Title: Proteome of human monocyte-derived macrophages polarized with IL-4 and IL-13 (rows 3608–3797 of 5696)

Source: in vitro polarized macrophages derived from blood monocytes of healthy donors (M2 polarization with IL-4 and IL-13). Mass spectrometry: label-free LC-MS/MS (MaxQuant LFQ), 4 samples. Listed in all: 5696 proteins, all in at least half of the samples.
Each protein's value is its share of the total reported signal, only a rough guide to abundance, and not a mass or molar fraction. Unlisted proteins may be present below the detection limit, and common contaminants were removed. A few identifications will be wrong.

- UBE4B; 9.6 ppm
- ARHGAP15; 9.6 ppm
- NUP35; 9.6 ppm
- RAB43; 9.5 ppm
- ZNF787; 9.5 ppm
- CBS; 9.5 ppm
- CLK1; 9.5 ppm
- ARRDC1; 9.5 ppm
- PTPN7; 9.5 ppm
- TDRKH; 9.5 ppm
- CDKN2AIP; 9.5 ppm
- TRAF6; 9.5 ppm
- FAM107B; 9.5 ppm
- TRIOBP; 9.5 ppm
- MBD2; 9.5 ppm
- RPL26L1; 9.5 ppm
- ATG4C; 9.4 ppm
- DNAJC2; 9.4 ppm
- FHIP2A; 9.4 ppm
- PAPOLA; 9.4 ppm
- NUDT19; 9.4 ppm
- RRP9; 9.4 ppm
- MTR; 9.4 ppm
- TRPM7; 9.4 ppm
- ASH2L; 9.4 ppm
- CD86; 9.4 ppm
- SULT1C2; 9.4 ppm
- AGPAT4; 9.4 ppm
- MAPRE3; 9.4 ppm
- CHCHD5; 9.4 ppm
- FOXK1; 9.4 ppm
- CRTC3; 9.4 ppm, found in 3 of 4
- RBPJ; 9.4 ppm
- SMARCB1; 9.3 ppm
- EXOSC2; 9.3 ppm
- POLR1C; 9.3 ppm
- PPIE; 9.3 ppm
- TGFB1; 9.3 ppm
- FIBP; 9.3 ppm
- BECN1; 9.3 ppm
- EXOSC8; 9.3 ppm
- GTF3C5; 9.3 ppm
- DYNLT3; 9.3 ppm
- BOP1; 9.3 ppm
- B3GAT3; 9.3 ppm
- RCOR1/RCOR3; 9.3 ppm
- FCGR2B; 9.3 ppm, found in 3 of 4
- AGO2; 9.3 ppm
- RNASEH2A; 9.3 ppm
- COMMD7; 9.3 ppm
- STRN4; 9.3 ppm
- STX6; 9.2 ppm
- TMEM106A; 9.2 ppm
- RHOT1; 9.2 ppm
- MRPL23; 9.2 ppm
- SMARCA2; 9.2 ppm
- JAML; 9.2 ppm
- PSEN1; 9.2 ppm
- TMED8; 9.2 ppm
- SIGLEC10; 9.2 ppm
- IAH1; 9.2 ppm
- PDK3; 9.1 ppm
- UQCC2; 9.1 ppm
- MRPL9; 9.1 ppm
- RNASEL; 9.1 ppm
- MRPS9; 9.1 ppm
- CERS6; 9.1 ppm
- MAGED2; 9.1 ppm
- MAPK9; 9.1 ppm
- RBM26; 9.1 ppm
- UVRAG; 9.1 ppm
- CYP1B1; 9.1 ppm
- ARHGEF40; 9.1 ppm
- PPP4R3A; 9.1 ppm
- SLC9A6; 9 ppm
- CD109; 9 ppm
- TMT1B; 9 ppm
- NAA25; 9 ppm
- UNK; 9 ppm
- CDC40; 9 ppm
- PPP2R5A; 9 ppm
- USP19; 9 ppm
- WIPI2; 8.9 ppm
- FAR2; 8.9 ppm
- ACER3; 8.9 ppm
- APOBEC3G; 8.9 ppm
- CLN8; 8.8 ppm, found in 3 of 4
- ALDH1B1; 8.8 ppm
- NADK2; 8.8 ppm
- ALG11; 8.8 ppm
- NFAM1; 8.8 ppm
- FRYL; 8.8 ppm
- RBM28; 8.8 ppm
- AGPAT5; 8.8 ppm
- GNPTG; 8.8 ppm
- LGALS3BP; 8.8 ppm
- ZNF185; 8.8 ppm
- SIN3A; 8.8 ppm
- RAB2B; 8.8 ppm
- SREK1; 8.8 ppm
- NUCKS1; 8.8 ppm
- FKBP9; 8.8 ppm
- MTMR9; 8.8 ppm
- VTI1A; 8.8 ppm
- SEPSECS; 8.8 ppm
- TRIM22; 8.7 ppm
- DIPK2A; 8.7 ppm
- CSNK1G1; 8.7 ppm
- SERF2; 8.7 ppm
- LMAN2L; 8.7 ppm
- SMG9; 8.7 ppm
- DTNA; 8.7 ppm
- SUPT4H1; 8.7 ppm
- TTC9C; 8.7 ppm
- CNOT10; 8.7 ppm
- BRI3; 8.7 ppm
- ITPR3; 8.7 ppm
- CNOT3; 8.7 ppm
- MRPL49; 8.7 ppm
- IGF2BP2; 8.7 ppm
- TRRAP; 8.6 ppm
- STK3; 8.6 ppm
- NKTR; 8.6 ppm
- UBE2J1; 8.6 ppm
- DCAF1; 8.6 ppm
- SLC2A3/SLC2A14; 8.6 ppm
- IRF9; 8.6 ppm
- NOSIP; 8.6 ppm
- FYTTD1; 8.6 ppm
- BAG1; 8.6 ppm
- FCSK; 8.6 ppm
- SLC35E1; 8.6 ppm
- SNTB2; 8.5 ppm
- RAB24; 8.5 ppm
- GSK3A; 8.5 ppm
- MRPL38; 8.5 ppm
- TGOLN2; 8.5 ppm
- AQR; 8.5 ppm
- NCOR1; 8.5 ppm
- AAMP; 8.5 ppm
- REXO2; 8.5 ppm
- MRPL32; 8.5 ppm
- XRCC4; 8.5 ppm
- NDUFAF3; 8.5 ppm
- UBAP1; 8.5 ppm
- THOC6; 8.5 ppm
- NARS2; 8.4 ppm
- ADNP; 8.4 ppm
- APLP2; 8.4 ppm
- TBL3; 8.4 ppm
- UBE2E2/UBE2E3; 8.4 ppm
- CD300E; 8.4 ppm
- GLIPR1; 8.4 ppm
- ATG16L1; 8.4 ppm
- MAP4K4; 8.4 ppm
- MRPL48; 8.4 ppm
- UBR2; 8.3 ppm
- CCDC91; 8.3 ppm
- SLC7A8; 8.3 ppm
- TIMMDC1; 8.3 ppm
- BAK1; 8.3 ppm
- TSSC4; 8.3 ppm
- TLR5; 8.3 ppm, found in 3 of 4
- SRCAP; 8.3 ppm
- DHX38; 8.3 ppm
- TSR1; 8.3 ppm
- RPF2; 8.3 ppm
- SMAD4; 8.3 ppm
- ADD1; 8.3 ppm
- HEATR5A; 8.2 ppm
- QTRT2; 8.2 ppm
- HLA-E; 8.2 ppm
- SRP19; 8.2 ppm
- CEP350; 8.2 ppm
- TRADD; 8.2 ppm
- TPM1; 8.2 ppm
- REEP3; 8.2 ppm
- PDE6D; 8.2 ppm
- FIG4; 8.2 ppm
- SSU72; 8.2 ppm
- RBCK1; 8.2 ppm
- C11orf68; 8.2 ppm
- AKT2; 8.1 ppm
- CASP10; 8.1 ppm
- TRAPPC2B/TRAPPC2; 8.1 ppm
- ITGA6; 8.1 ppm
- MORC3; 8.1 ppm
- UBE2G1; 8.1 ppm
- ELP3; 8.1 ppm
- CCDC9; 8.1 ppm